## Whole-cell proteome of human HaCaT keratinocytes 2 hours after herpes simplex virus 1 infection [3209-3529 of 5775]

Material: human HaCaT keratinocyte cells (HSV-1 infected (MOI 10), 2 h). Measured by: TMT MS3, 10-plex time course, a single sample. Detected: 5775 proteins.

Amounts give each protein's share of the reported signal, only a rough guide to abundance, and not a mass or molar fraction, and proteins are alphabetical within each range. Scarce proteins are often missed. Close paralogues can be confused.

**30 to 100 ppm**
{"gene": "AAGAB", "name": "Alpha- and gamma-adaptin-binding protein p34"}
{"gene": "AAK1", "name": "AP2-associated protein kinase 1"}
{"gene": "ABAT", "name": "4-aminobutyrate aminotransferase, mitochondrial"}
{"gene": "ABCC1", "name": "Multidrug resistance-associated protein 1"}
{"gene": "ABHD14B", "name": "Putative protein-lysine deacylase ABHD14B"}
{"gene": "ABRAXAS2", "name": "BRISC complex subunit Abraxas 2"}
{"gene": "ABT1", "name": "Activator of basal transcription 1"}
{"gene": "ACBD6", "name": "Acyl-CoA-binding domain-containing protein 6"}
{"gene": "ACOT11", "name": "Acyl-coenzyme A thioesterase 11"}
{"gene": "ADCY10", "name": "Adenylate cyclase type 10"}
{"gene": "AKAP11", "name": "A-kinase anchor protein 11"}
{"gene": "AKT2", "name": "RAC-beta serine/threonine-protein kinase"}
{"gene": "ANAPC5", "name": "Anaphase-promoting complex subunit 5"}
{"gene": "ANO6", "name": "Anoctamin-6"}
{"gene": "ARHGEF10", "name": "Rho guanine nucleotide exchange factor 10"}
{"gene": "ARK2N", "name": "Protein ARK2N"}
{"gene": "ARPIN", "name": "Arpin"}
{"gene": "ASAP1", "name": "Arf-GAP with SH3 domain, ANK repeat and PH domain-containing protein 1"}
{"gene": "ASCC1", "name": "Activating signal cointegrator 1 complex subunit 1"}
{"gene": "ASPSCR1", "name": "Tether containing UBX domain for GLUT4"}
{"gene": "ATF2", "name": "Cyclic AMP-dependent transcription factor ATF-2"}
{"gene": "ATP11C", "name": "Phospholipid-transporting ATPase IG"}
{"gene": "ATP6V1F", "name": "V-type proton ATPase subunit F"}
{"gene": "ATR", "name": "Serine/threonine-protein kinase ATR"}
{"gene": "AURKB", "name": "Aurora kinase B"}
{"gene": "BACC1", "name": "BPTF-associated chromatin complex component 1"}
{"gene": "BIN3", "name": "Bridging integrator 3"}
{"gene": "BLM", "name": "RecQ-like DNA helicase BLM"}
{"gene": "BRAP", "name": "BRCA1-associated protein"}
{"gene": "C11orf54", "name": "Ester hydrolase C11orf54"}
{"gene": "C14orf119", "name": "Uncharacterized protein C14orf119"}
{"gene": "CAAP1", "name": "Caspase activity and apoptosis inhibitor 1"}
{"gene": "CANT1", "name": "Soluble calcium-activated nucleotidase 1"}
{"gene": "CASP4", "name": "Caspase-4"}
{"gene": "CBFB", "name": "Core-binding factor subunit beta"}
{"gene": "CCDC9B", "name": "Coiled-coil domain-containing protein 9B"}
{"gene": "CCZ1B", "name": "Vacuolar fusion protein CCZ1 homolog B"}
{"gene": "CDC123", "name": "Translation initiation factor eIF2 assembly protein"}
{"gene": "CDC25B", "name": "M-phase inducer phosphatase 2"}
{"gene": "CDK5RAP1", "name": "Mitochondrial tRNA methylthiotransferase CDK5RAP1"}
{"gene": "CDK5RAP2", "name": "CDK5 regulatory subunit-associated protein 2"}
{"gene": "CDK5RAP3", "name": "CDK5 regulatory subunit-associated protein 3"}
{"gene": "CEBPB", "name": "CCAAT/enhancer-binding protein beta"}
{"gene": "CFAP36", "name": "Cilia- and flagella-associated protein 36"}
{"gene": "CHAF1A", "name": "Chromatin assembly factor 1 subunit A"}
{"gene": "CLPP", "name": "ATP-dependent Clp protease proteolytic subunit, mitochondrial"}
{"gene": "CLPTM1", "name": "Putative lipid scramblase CLPTM1"}
{"gene": "CNOT4", "name": "CCR4-NOT transcription complex subunit 4"}
{"gene": "COG6", "name": "Conserved oligomeric Golgi complex subunit 6"}
{"gene": "COPE", "name": "Coatomer subunit epsilon"}
{"gene": "COQ3", "name": "Ubiquinone biosynthesis O-methyltransferase, mitochondrial"}
{"gene": "CROCC", "name": "Rootletin"}
{"gene": "CTSZ", "name": "Cathepsin Z"}
{"gene": "CTU2", "name": "Cytoplasmic tRNA 2-thiolation protein 2"}
{"gene": "CYRIB", "name": "CYFIP-related Rac1 interactor B"}
{"gene": "DAB2IP", "name": "Disabled homolog 2-interacting protein"}
{"gene": "DAP3", "name": "Small ribosomal subunit protein mS29"}
{"gene": "DAPK3", "name": "Death-associated protein kinase 3"}
{"gene": "DBR1", "name": "Lariat debranching enzyme"}
{"gene": "DCAF7", "name": "DDB1- and CUL4-associated factor 7"}
{"gene": "DGKH", "name": "Diacylglycerol kinase eta"}
{"gene": "DHRS1", "name": "Dehydrogenase/reductase SDR family member 1"}
{"gene": "DHTKD1", "name": "2-oxoadipate dehydrogenase complex component E1"}
{"gene": "DHX33", "name": "ATP-dependent RNA helicase DHX33"}
{"gene": "DLGAP4", "name": "Disks large-associated protein 4"}
{"gene": "DNAJC16", "name": "DnaJ homolog subfamily C member 16"}
{"gene": "DPF2", "name": "Zinc finger protein ubi-d4"}
{"gene": "DPM1", "name": "Dolichol-phosphate mannosyltransferase subunit 1"}
{"gene": "DUS2", "name": "tRNA-dihydrouridine(20) synthase [NAD(P)+]-like"}
{"gene": "ECH1", "name": "Delta(3,5)-Delta(2,4)-dienoyl-CoA isomerase, mitochondrial"}
{"gene": "EGLN1", "name": "Egl nine homolog 1"}
{"gene": "EHHADH", "name": "Peroxisomal bifunctional enzyme"}
{"gene": "EHMT2", "name": "Histone-lysine N-methyltransferase EHMT2"}
{"gene": "EIF2B2", "name": "Translation initiation factor eIF2B subunit beta"}
{"gene": "EIF3K", "name": "Eukaryotic translation initiation factor 3 subunit K"}
{"gene": "ELP2", "name": "Elongator complex protein 2"}
{"gene": "ENY2", "name": "Transcription and mRNA export factor ENY2"}
{"gene": "EPHX1", "name": "Epoxide hydrolase 1"}
{"gene": "EPN2", "name": "Epsin-2"}
{"gene": "ERCC6", "name": "DNA excision repair protein ERCC-6"}
{"gene": "ERI1", "name": "3'-5' exoribonuclease 1"}
{"gene": "EVI5", "name": "Ecotropic viral integration site 5 protein homolog"}
{"gene": "FAM50A", "name": "Protein FAM50A"}
{"gene": "FAM98B", "name": "Protein FAM98B"}
{"gene": "FANCD2", "name": "Fanconi anemia group D2 protein"}
{"gene": "FBXL18", "name": "F-box/LRR-repeat protein 18"}
{"gene": "FECH", "name": "Ferrochelatase, mitochondrial"}
{"gene": "FER", "name": "Tyrosine-protein kinase Fer"}
{"gene": "FGD4", "name": "FYVE, RhoGEF and PH domain-containing protein 4"}
{"gene": "FIBP", "name": "Acidic fibroblast growth factor intracellular-binding protein"}
{"gene": "FYTTD1", "name": "UAP56-interacting factor"}
{"gene": "GABPA", "name": "GA-binding protein alpha chain"}
{"gene": "GCDH", "name": "Glutaryl-CoA dehydrogenase, mitochondrial"}
{"gene": "GEMIN6", "name": "Gem-associated protein 6"}
{"gene": "GGA1", "name": "ADP-ribosylation factor-binding protein GGA1"}
{"gene": "GGH", "name": "Gamma-glutamyl hydrolase"}
{"gene": "GINS2", "name": "DNA replication complex GINS protein PSF2"}
{"gene": "GLA", "name": "Alpha-galactosidase A"}
{"gene": "GLE1", "name": "mRNA export factor GLE1"}
{"gene": "GMEB1", "name": "Glucocorticoid modulatory element-binding protein 1"}
{"gene": "GMFB", "name": "Glia maturation factor beta"}
{"gene": "GNA11", "name": "Guanine nucleotide-binding protein subunit alpha-11"}
{"gene": "GNPAT", "name": "Dihydroxyacetone phosphate acyltransferase"}
{"gene": "GORASP2", "name": "Golgi reassembly-stacking protein 2"}
{"gene": "GPATCH4", "name": "G patch domain-containing protein 4"}
{"gene": "GPSM2", "name": "G-protein-signaling modulator 2"}
{"gene": "GUF1", "name": "Translation factor GUF1, mitochondrial"}
{"gene": "H1-4", "name": "Histone H1.4"}
{"gene": "HARS2", "name": "Histidine--tRNA ligase, mitochondrial"}
{"gene": "HAUS1", "name": "HAUS augmin-like complex subunit 1"}
{"gene": "HCCS", "name": "Holocytochrome c-type synthase"}
{"gene": "HEBP1", "name": "Heme-binding protein 1"}
{"gene": "HIRIP3", "name": "HIRA-interacting protein 3"}
{"gene": "HM13", "name": "Signal peptide peptidase"}
{"gene": "HMCES", "name": "Abasic site processing protein HMCES"}
{"gene": "HOOK2", "name": "Protein Hook homolog 2"}
{"gene": "HTT", "name": "Huntingtin"}
{"gene": "IFT74", "name": "Intraflagellar transport protein 74 homolog"}
{"gene": "INPP5F", "name": "Phosphatidylinositide phosphatase SAC2"}
{"gene": "INTS11", "name": "Integrator complex subunit 11"}
{"gene": "ITPRID2", "name": "Protein ITPRID2"}
{"gene": "KATNA1", "name": "Katanin p60 ATPase-containing subunit A1"}
{"gene": "KDM3B", "name": "Lysine-specific demethylase 3B"}
{"gene": "KLHL7", "name": "Kelch-like protein 7"}
{"gene": "KPNA4", "name": "Importin subunit alpha-3"}
{"gene": "LAMP2", "name": "Lysosome-associated membrane glycoprotein 2"}
{"gene": "LAMTOR1", "name": "Ragulator complex protein LAMTOR1"}
{"gene": "LDLR", "name": "Low-density lipoprotein receptor"}
{"gene": "LRIF1", "name": "Ligand-dependent nuclear receptor-interacting factor 1"}
{"gene": "LRRC8D", "name": "Volume-regulated anion channel subunit LRRC8D"}
{"gene": "LRRC8E", "name": "Volume-regulated anion channel subunit LRRC8E"}
{"gene": "LRRC9", "name": "Leucine-rich repeat-containing protein 9"}
{"gene": "LRWD1", "name": "Leucine-rich repeat and WD repeat-containing protein 1"}
{"gene": "LSM14B", "name": "Protein LSM14 homolog B"}
{"gene": "LSM8", "name": "U6 snRNA-associated Sm-like protein LSm8"}
{"gene": "LYPLAL1", "name": "Lysophospholipase-like protein 1"}
{"gene": "LYRM7", "name": "Complex III assembly factor LYRM7"}
{"gene": "MALT1", "name": "Mucosa-associated lymphoid tissue lymphoma translocation protein 1"}
{"gene": "MAP1S", "name": "Microtubule-associated protein 1S"}
{"gene": "MAP2K3", "name": "Dual specificity mitogen-activated protein kinase kinase 3"}
{"gene": "MAP3K20", "name": "Mitogen-activated protein kinase kinase kinase 20"}
{"gene": "MAP3K4", "name": "Mitogen-activated protein kinase kinase kinase 4"}
{"gene": "MARCKSL1", "name": "MARCKS-related protein"}
{"gene": "MBP", "name": "Myelin basic protein"}
{"gene": "MCUR1", "name": "Mitochondrial calcium uniporter regulator 1"}
{"gene": "MED14", "name": "Mediator of RNA polymerase II transcription subunit 14"}
{"gene": "MED17", "name": "Mediator of RNA polymerase II transcription subunit 17"}
{"gene": "MED24", "name": "Mediator of RNA polymerase II transcription subunit 24"}
{"gene": "MED29", "name": "Mediator of RNA polymerase II transcription subunit 29"}
{"gene": "MEPCE", "name": "7SK snRNA methylphosphate capping enzyme"}
{"gene": "MLH1", "name": "DNA mismatch repair protein Mlh1"}
{"gene": "MMTAG2", "name": "Multiple myeloma tumor-associated protein 2"}
{"gene": "MORC2", "name": "ATPase MORC2"}
{"gene": "MOSPD2", "name": "Motile sperm domain-containing protein 2"}
{"gene": "MPHOSPH8", "name": "M-phase phosphoprotein 8"}
{"gene": "MRPL18", "name": "Large ribosomal subunit protein uL18m"}
{"gene": "MRPL22", "name": "Large ribosomal subunit protein uL22m"}
{"gene": "MRPL24", "name": "Large ribosomal subunit protein uL24m"}
{"gene": "MRPL28", "name": "Large ribosomal subunit protein bL28m"}
{"gene": "MRPL30", "name": "Large ribosomal subunit protein uL30m"}
{"gene": "MRPL38", "name": "Large ribosomal subunit protein mL38"}
{"gene": "MRPS10", "name": "Small ribosomal subunit protein uS10m"}
{"gene": "MRPS17", "name": "Small ribosomal subunit protein uS17m"}
{"gene": "MT1L", "name": "Metallothionein-1L"}
{"gene": "MTHFSD", "name": "Methenyltetrahydrofolate synthase domain-containing protein"}
{"gene": "MTRR", "name": "Methionine synthase reductase"}
{"gene": "MTUS1", "name": "Microtubule-associated tumor suppressor 1"}
{"gene": "MTX1", "name": "Metaxin-1"}
{"gene": "MYCBP", "name": "c-Myc-binding protein"}
{"gene": "NAA16", "name": "N-alpha-acetyltransferase 16, NatA auxiliary subunit"}
{"gene": "NAF1", "name": "H/ACA ribonucleoprotein complex non-core subunit NAF1"}
{"gene": "NCOA4", "name": "Nuclear receptor coactivator 4"}
{"gene": "NCOA7", "name": "Nuclear receptor coactivator 7"}
{"gene": "NDRG1", "name": "Protein NDRG1"}
{"gene": "NDUFB9", "name": "NADH dehydrogenase [ubiquinone] 1 beta subcomplex subunit 9"}
{"gene": "NDUFS2", "name": "NADH dehydrogenase [ubiquinone] iron-sulfur protein 2, mitochondrial"}
{"gene": "NECTIN1", "name": "Nectin-1"}
{"gene": "NEK7", "name": "Serine/threonine-protein kinase Nek7"}
{"gene": "NELFB", "name": "Negative elongation factor B"}
{"gene": "NFYC", "name": "Nuclear transcription factor Y subunit gamma"}
{"gene": "NIPSNAP1", "name": "Protein NipSnap homolog 1"}
{"gene": "NIT1", "name": "Deaminated glutathione amidase"}
{"gene": "NOC4L", "name": "Nucleolar complex protein 4 homolog"}
{"gene": "NOM1", "name": "Nucleolar MIF4G domain-containing protein 1"}
{"gene": "NUDT9", "name": "ADP-ribose pyrophosphatase, mitochondrial"}
{"gene": "NUP188", "name": "Nucleoporin NUP188"}
{"gene": "NUP42", "name": "Nucleoporin NUP42"}
{"gene": "ORC2", "name": "Origin recognition complex subunit 2"}
{"gene": "ORC6", "name": "Origin recognition complex subunit 6"}
{"gene": "OSBPL9", "name": "Oxysterol-binding protein-related protein 9"}
{"gene": "OTUD7B", "name": "OTU domain-containing protein 7B"}
{"gene": "PCCA", "name": "Propionyl-CoA carboxylase alpha chain, mitochondrial"}
{"gene": "PDCD4", "name": "Programmed cell death protein 4"}
{"gene": "PDXDC1", "name": "Pyridoxal-dependent decarboxylase domain-containing protein 1"}
{"gene": "PHC2", "name": "Polyhomeotic-like protein 2"}
{"gene": "PIGK", "name": "GPI-anchor transamidase"}
{"gene": "PIP5K1A", "name": "Phosphatidylinositol 4-phosphate 5-kinase type-1 alpha"}
{"gene": "PLK1", "name": "Serine/threonine-protein kinase PLK1"}
{"gene": "PLXNA2", "name": "Plexin-A2"}
{"gene": "POLA2", "name": "DNA polymerase alpha subunit B"}
{"gene": "POLR2G", "name": "DNA-directed RNA polymerase II subunit RPB7"}
{"gene": "POLR3D", "name": "DNA-directed RNA polymerase III subunit RPC4"}
{"gene": "PPM1A", "name": "Protein phosphatase 1A"}
{"gene": "PPM1B", "name": "Protein phosphatase 1B"}
{"gene": "PPP1R13B", "name": "Apoptosis-stimulating of p53 protein 1"}
{"gene": "PPP4R1", "name": "Serine/threonine-protein phosphatase 4 regulatory subunit 1"}
{"gene": "PRKAG1", "name": "5'-AMP-activated protein kinase subunit gamma-1"}
{"gene": "PRPF31", "name": "U4/U6 small nuclear ribonucleoprotein Prp31"}
{"gene": "PRPF38A", "name": "Pre-mRNA-splicing factor 38A"}
{"gene": "PRTFDC1", "name": "Phosphoribosyltransferase domain-containing protein 1"}
{"gene": "PSPH", "name": "Phosphoserine phosphatase"}
{"gene": "PTPN6", "name": "Tyrosine-protein phosphatase non-receptor type 6"}
{"gene": "QTRT1", "name": "Queuine tRNA-ribosyltransferase catalytic subunit 1"}
{"gene": "RAB22A", "name": "Ras-related protein Rab-22A"}
{"gene": "RAB27B", "name": "Ras-related protein Rab-27B"}
{"gene": "RAB32", "name": "Ras-related protein Rab-32"}
{"gene": "RAD23A", "name": "UV excision repair protein RAD23 homolog A"}
{"gene": "RAD51AP1", "name": "RAD51-associated protein 1"}
{"gene": "RARS2", "name": "Probable arginine--tRNA ligase, mitochondrial"}
{"gene": "RASA2", "name": "Ras GTPase-activating protein 2"}
{"gene": "RB1CC1", "name": "RB1-inducible coiled-coil protein 1"}
{"gene": "RBBP9", "name": "Serine hydrolase RBBP9"}
{"gene": "RBM7", "name": "RNA-binding protein 7"}
{"gene": "RBMS1", "name": "RNA-binding motif, single-stranded-interacting protein 1"}
{"gene": "RDH13", "name": "Retinol dehydrogenase 13"}
{"gene": "RDH14", "name": "Retinol dehydrogenase 14"}
{"gene": "RFX1", "name": "MHC class II regulatory factor RFX1"}
{"gene": "RHOT1", "name": "Mitochondrial Rho GTPase 1"}
{"gene": "RHOT2", "name": "Mitochondrial Rho GTPase 2"}
{"gene": "RIDA", "name": "2-iminobutanoate/2-iminopropanoate deaminase"}
{"gene": "RLF", "name": "Zinc finger protein Rlf"}
{"gene": "RNF114", "name": "E3 ubiquitin-protein ligase RNF114"}
{"gene": "RNF181", "name": "E3 ubiquitin-protein ligase RNF181"}
{"gene": "RNPC3", "name": "RNA-binding region-containing protein 3"}
{"gene": "RPE", "name": "Ribulose-phosphate 3-epimerase"}
{"gene": "RPF2", "name": "Ribosome production factor 2 homolog"}
{"gene": "RPS6KA5", "name": "Ribosomal protein S6 kinase alpha-5"}
{"gene": "RPS6KB1", "name": "Ribosomal protein S6 kinase beta-1"}
{"gene": "RPUSD4", "name": "Pseudouridylate synthase RPUSD4, mitochondrial"}
{"gene": "RRAGB", "name": "Ras-related GTP-binding protein B"}
{"gene": "RRAS2", "name": "Ras-related protein R-Ras2"}
{"gene": "RREB1", "name": "Ras-responsive element-binding protein 1"}
{"gene": "SAP130", "name": "Histone deacetylase complex subunit SAP130"}
{"gene": "SAR1A", "name": "Small COPII coat GTPase SAR1A"}
{"gene": "SCARB1", "name": "Scavenger receptor class B member 1"}
{"gene": "SCO1", "name": "Protein SCO1 homolog, mitochondrial"}
{"gene": "SDC4", "name": "Syndecan-4"}
{"gene": "SENP3", "name": "Sentrin-specific protease 3"}
{"gene": "SHC1", "name": "SHC-transforming protein 1"}
{"gene": "SKA3", "name": "Spindle and kinetochore-associated protein 3"}
{"gene": "SLC25A11", "name": "Mitochondrial 2-oxoglutarate/malate carrier protein"}
{"gene": "SLC9A1", "name": "Sodium/hydrogen exchanger 1"}
{"gene": "SLFN11", "name": "Schlafen family member 11"}
{"gene": "SMAD2", "name": "Mothers against decapentaplegic homolog 2"}
{"gene": "SMAP2", "name": "Stromal membrane-associated protein 2"}
{"gene": "SMARCA2", "name": "SWI/SNF-related matrix-associated actin-dependent regulator of chromatin subfamily A member 2"}
{"gene": "SMN1", "name": "Survival motor neuron protein"}
{"gene": "SMYD5", "name": "Protein-lysine N-trimethyltransferase SMYD5"}
{"gene": "SNTB2", "name": "Beta-2-syntrophin"}
{"gene": "SNX8", "name": "Sorting nexin-8"}
{"gene": "SORL1", "name": "Sortilin-related receptor"}
{"gene": "SPAST", "name": "Spastin"}
{"gene": "SPC25", "name": "Kinetochore protein Spc25"}
{"gene": "SPIN1", "name": "Spindlin-1"}
{"gene": "SRR", "name": "Serine racemase"}
{"gene": "SSU72", "name": "RNA polymerase II subunit A C-terminal domain phosphatase SSU72"}
{"gene": "STT3B", "name": "Dolichyl-diphosphooligosaccharide--protein glycosyltransferase subunit STT3B"}
{"gene": "SUMO2", "name": "Small ubiquitin-related modifier 2"}
{"gene": "SYNJ2BP", "name": "Synaptojanin-2-binding protein"}
{"gene": "SYTL4", "name": "Synaptotagmin-like protein 4"}
{"gene": "TAGLN", "name": "Transgelin"}
{"gene": "TERF2", "name": "Telomeric repeat-binding factor 2"}
{"gene": "TEX30", "name": "Testis-expressed protein 30"}
{"gene": "TFDP1", "name": "Transcription factor Dp-1"}
{"gene": "TGOLN2", "name": "Trans-Golgi network integral membrane protein 2"}
{"gene": "TIMM13", "name": "Mitochondrial import inner membrane translocase subunit Tim13"}
{"gene": "TIMM21", "name": "Mitochondrial import inner membrane translocase subunit Tim21"}
{"gene": "TIMM23", "name": "Mitochondrial import inner membrane translocase subunit Tim23"}
{"gene": "TIMM8B", "name": "Mitochondrial import inner membrane translocase subunit Tim8 B"}
{"gene": "TIMP2", "name": "Metalloproteinase inhibitor 2"}
{"gene": "TNPO2", "name": "Transportin-2"}
{"gene": "TNRC6B", "name": "Trinucleotide repeat-containing gene 6B protein"}
{"gene": "TOE1", "name": "Target of EGR1 protein 1"}
{"gene": "TOM1L1", "name": "TOM1-like protein 1"}
{"gene": "TOM1L2", "name": "TOM1-like protein 2"}
{"gene": "TOMM40", "name": "Mitochondrial import receptor subunit TOM40 homolog"}
{"gene": "TOMM6", "name": "Mitochondrial import receptor subunit TOM6 homolog"}
{"gene": "TOR1AIP2", "name": "Torsin-1A-interacting protein 2"}
{"gene": "TOR1B", "name": "Torsin-1B"}
{"gene": "TPRN", "name": "Taperin"}
{"gene": "TRA2B", "name": "Transformer-2 protein homolog beta"}
{"gene": "TRAF2", "name": "TNF receptor-associated factor 2"}
{"gene": "TRAPPC12", "name": "Trafficking protein particle complex subunit 12"}
{"gene": "TRIM21", "name": "E3 ubiquitin-protein ligase TRIM21"}
{"gene": "TRIM56", "name": "E3 ubiquitin-protein ligase TRIM56"}
{"gene": "TRIO", "name": "Triple functional domain protein"}
{"gene": "TRIR", "name": "Telomerase RNA component interacting RNase"}
{"gene": "TTI1", "name": "TELO2-interacting protein 1 homolog"}
{"gene": "UBA5", "name": "Ubiquitin-like modifier-activating enzyme 5"}
{"gene": "UBE2K", "name": "Ubiquitin-conjugating enzyme E2 K"}
{"gene": "UBL4A", "name": "Ubiquitin-like protein 4A"}
{"gene": "UBLCP1", "name": "Ubiquitin-like domain-containing CTD phosphatase 1"}
{"gene": "UBQLN4", "name": "Ubiquilin-4"}
{"gene": "UCKL1", "name": "Uridine-cytidine kinase-like 1"}
{"gene": "UPP1", "name": "Uridine phosphorylase 1"}
{"gene": "USP34", "name": "Ubiquitin carboxyl-terminal hydrolase 34"}
{"gene": "USP4", "name": "Ubiquitin carboxyl-terminal hydrolase 4"}
{"gene": "USP40", "name": "Ubiquitin carboxyl-terminal hydrolase 40"}
{"gene": "UTP25", "name": "U3 small nucleolar RNA-associated protein 25 homolog"}
{"gene": "VANGL1", "name": "Vang-like protein 1"}
{"gene": "VTI1A", "name": "Vesicle transport through interaction with t-SNAREs homolog 1A"}
{"gene": "WASL", "name": "Actin nucleation-promoting factor WASL"}
{"gene": "WDR26", "name": "WD repeat-containing protein 26"}
{"gene": "WDR73", "name": "Integrator complex assembly factor WDR73"}
{"gene": "WDR74", "name": "WD repeat-containing protein 74"}
{"gene": "XPO4", "name": "Exportin-4"}
{"gene": "ZMAT2", "name": "Zinc finger matrin-type protein 2"}
{"gene": "ZNF217", "name": "Zinc finger protein 217"}
{"gene": "ZNF598", "name": "E3 ubiquitin-protein ligase ZNF598"}
{"gene": "ZNF609", "name": "Zinc finger protein 609"}
{"gene": "ZNF830", "name": "Zinc finger protein 830"}